== AP-1 complex subunit mu-2 (Ap1m2) in Mus musculus ==

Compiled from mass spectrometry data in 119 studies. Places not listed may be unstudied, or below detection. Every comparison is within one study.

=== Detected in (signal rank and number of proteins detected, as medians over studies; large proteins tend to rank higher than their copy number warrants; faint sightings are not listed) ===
late 2-cell embryo — no. 640 of 5200 (2 studies, 540 to 740)
intestinal epithelial cells — no. 760 of 7300 (1 study)
late 1-cell embryo — no. 660 of 5200 (2 studies, 560 to 760)
MII oocytes — no. 660 of 3800 (4 studies, 460 to 780)
distal colon — no. 920 of 6000 (1 study)
large intestine — no. 1100 of 7300 (1 study)
proximal colon — no. 990 of 5900 (1 study)
sublingual gland — no. 810 of 3900 (1 study)
submandibular gland — no. 820 of 3900 (1 study)
stomach — no. 1200 of 7700 (3 studies, 970 to 2200)
germinal vesicle oocytes — no. 820 of 3800 (2 studies, 800 to 830)
intestinal smooth muscle — no. 420 of 960 (1 study)
gastric epithelial cells — no. 900 of 4400 (1 study)
ileum — no. 1100 of 6100 (1 study)
oocytes — no. 680 of 2000 (7 studies, 410 to 2100)
LM3 cells — no. 1100 of 5800 (1 study)
small intestine — no. 1200 of 6000 (2 studies, 950 to 1400)
jejunum — no. 1100 of 5400 (3 studies, 1000 to 1900)
full-grown oocytes — no. 910 of 3200 (2 studies, 860 to 960)
pancreatic cancer organoids — no. 1200 of 5100 (1 study)
Paneth cells (Mus musculus with Salmonella enterica) — no. 1100 of 4600 (1 study)
colon epithelium (Mus musculus with Citrobacter rodentium) — no. 1400 of 6300 (1 study)
intestinal villus — no. 550 of 1000 (1 study)
Paneth cells — no. 1200 of 4600 (1 study)
4-cell embryo — no. 730 of 1700 (4 studies, 700 to 830)
8-cell embryo — no. 780 of 1900 (4 studies, 700 to 900)
pancreas — no. 1500 of 7000 (3 studies, 1300 to 1600)
2-cell embryo — no. 800 of 1800 (2 studies, 780 to 810)
blastocyst — no. 1200 of 4300 (4 studies, 850 to 1900)
intestine — no. 1500 of 6000 (4 studies, 1200 to 2000)
alveolar type 2 cells — no. 1200 of 3700 (1 study)
morula — no. 1100 of 3300 (3 studies, 880 to 1700)
intestinal organoids — no. 1300 of 4600 (3 studies, 1100 to 1600)
intestinal crypt (Paneth cell-enriched) — no. 610 of 1000 (1 study)
colon epithelial cells — no. 1400 of 4700 (5 studies, 830 to 3200)
paw skin — no. 1700 of 6900 (2 studies, 1400 to 1900)
colon enterocytes — no. 790 of 1500 (1 study)
lacrimal gland — no. 790 of 1500 (1 study)
embryo — no. 1500 of 5400 (2 studies, 740 to 2300)
metaphase II oocytes — no. 840 of 1600 (1 study)
small intestine epithelium — no. 1400 of 4200 (2 studies, 1200 to 1500)
saliva — no. 1100 of 2700 (1 study)
colon — no. 1300 of 3700 (10 studies, middle half 1100 to 1500)
1-cell embryo — no. 980 of 2000 (2 studies)
colon (Mus musculus with Citrobacter rodentium) — no. 1500 of 4700 (1 study)
cecum — no. 1500 of 4200 (1 study)
colon crypt stem cells — no. 940 of 1600 (1 study)
small cell lung cancer cells — no. 1800 of 5700 (1 study)
pancreatic islets — no. 1800 of 5700 (6 studies, 1200 to 2300)
colon absorptive progenitor cells — no. 970 of 1600 (1 study)
colonic mucus — no. 940 of 1500 (1 study)
oocytes and preimplantation embryos — no. 1400 of 2600 (1 study)
prostate — no. 1600 of 3100 (2 studies, 1300 to 1900)
pancreatic epithelial cells — no. 2200 of 5400 (1 study)
mini-oocytes — no. 2400 of 6000 (1 study)
cortical thymic epithelial cells — no. 1800 of 2900 (1 study)
Th17 cells — no. 1800 of 3100 (1 study)
mammary tumor cells — no. 1700 of 2800 (2 studies, 1600 to 1800)
sperm — no. 2200 of 4600 (2 studies, 1700 to 2800)
kidney — no. 2600 of 5800 (16 studies, middle half 2000 to 3300)
lung — no. 2700 of 6500 (12 studies, middle half 2200 to 3100)
intestinal crypts — no. 2200 of 3800 (2 studies, 1900 to 2400)
epididymal white adipose tissue — no. 2400 of 4400 (1 study)
glomerulus — no. 2500 of 4200 (1 study)
kidney tubules — no. 3300 of 6100 (2 studies, 2900 to 3700)
gastruloids — no. 3500 of 5500 (1 study)
spermatogonia — no. 4400 of 7300 (1 study)
thymus — no. 5200 of 7900 (2 studies, 5100 to 5200)
glomeruli — no. 6000 of 9700 (1 study)
MIN6 cells — no. 5800 of 8300 (1 study)

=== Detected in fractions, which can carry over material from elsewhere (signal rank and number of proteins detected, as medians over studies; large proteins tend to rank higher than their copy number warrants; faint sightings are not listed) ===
intestinal organoids, mitochondria — no. 560 of 2700 (1 study)
bone marrow, cytoplasm — no. 1200 of 7300 (1 study)
bone marrow, membranes — no. 2000 of 8900 (1 study)

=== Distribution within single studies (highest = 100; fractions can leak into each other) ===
stomach 100, large intestine 90, small intestine 55, lung 39, down to kidney 23
paw skin 100
fractions of 4T1 cells: 2800 g pellet 100, large extracellular vesicles 88, blebbisomes 46, motile vesicles 28, down to small extracellular vesicles 13

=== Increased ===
Compound 27 Elovl1 inhibitor (5 days) vs vehicle, in cytoplasmic fraction of bone marrow cells from INR leukemic mice co-cultured with bone marrow endothelial cells: 1.5-fold (n=3)
48 h of epiblast-like cell induction vs untreated, in mouse embryonic stem cells (E14TG2a) differentiated towards epiblast-like cells: 12-fold (n=4)
72 h of epiblast-like cell induction vs untreated, in mouse embryonic stem cells (E14TG2a) differentiated towards epiblast-like cells: 240-fold (n=4)
2iL to serum/LIF for 7 days vs 2iL, in mouse E14Tg2a embryonic stem cells: quantified only in SL day 7 (n=3)
differentiated enterocyte-like state (Wnt inhibition with IWP-2) vs crypt-like state (Wnt stimulation with CHIR99021), in mini-gut organoids grown from mouse Lgr5+ intestinal stem cells in Matrigel: 1.7-fold (n=3)
differentiated (Wnt inhibition, IWP-2) vs crypt-like (Wnt stimulation, CHIR99021), in mini-gut organoids grown in Matrigel from mouse Lgr5+ intestinal stem cells: 1.7-fold (n=3)
Pkd1nl/nl vs wild type, in extracted fraction of kidneys from mice: 4.7-fold (n=4)
postnatal day 5 vs day 2, in oocytes isolated from mouse ovaries: 1.6-fold (n=6)
postnatal day 15 vs day 10, in oocytes isolated from mouse ovaries: 3.1-fold (n=6)
zygotene vs leptotene spermatocytes, in sorted male germ cells from mouse testis: quantified only in Zygotene (n=3)

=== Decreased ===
72 h vs 0 h, in mouse embryonic stem cell-derived gastruloids: 1.8-fold (n=3)
120 h vs 0 h, in mouse embryonic stem cell-derived gastruloids: quantified only in 0 h (n=3)
IMT vs vehicle, both on a chow diet, in liver tissue of adult male C57BL/6N mice on a chow diet: 1.9-fold (n=3)
IMT vs vehicle, both on a high-fat diet, in liver tissue of adult male C57BL/6N mice on a high-fat diet: 2.1-fold (n=3)
IMT vs vehicle, both on a chow diet, in ultrapure mitochondria isolated from liver of adult male C57BL/6N mice on a chow diet: 1.9-fold (n=3)
IMT vs vehicle, both on a high-fat diet, in ultrapure mitochondria isolated from liver of adult male C57BL/6N mice on a high-fat diet: 3-fold (n=3)
4F mini-oocytes (day 21) vs in vivo fully grown oocytes, in oocyte-like cells (mini-oocytes) induced in culture from mouse embryonic stem cells vs fully grown oocytes collected from ovaries of mice: 5.4-fold (n=3)
8F mini-oocytes (day 21) vs in vivo fully grown oocytes, in oocyte-like cells (mini-oocytes) induced in culture from mouse embryonic stem cells vs fully grown oocytes collected from ovaries of mice: 5.7-fold (n=3)

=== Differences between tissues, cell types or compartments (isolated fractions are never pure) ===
MoVes vs small EVs, in extracellular vesicles from mouse 4T1 breast cancer cells: 2.5-fold higher (n=3)
MoVes vs large EVs, in extracellular vesicles from mouse 4T1 breast cancer cells: 3.5-fold lower (n=3)
kidney vs brain, in Mus musculus: 2.9-fold higher (n=2)
kidney vs liver, ZT4, in Mus musculus nuclear extract: quantified only in Kidney ZT4 (n=3)
kidney vs liver, ZT10, in Mus musculus nuclear extract: quantified only in Kidney ZT10 (n=3)
lung vs liver, ZT7, in Mus musculus nuclear extract: quantified only in Lung ZT7 (n=3)
lung vs liver, ZT10, in Mus musculus nuclear extract: quantified only in Lung ZT10 (n=3)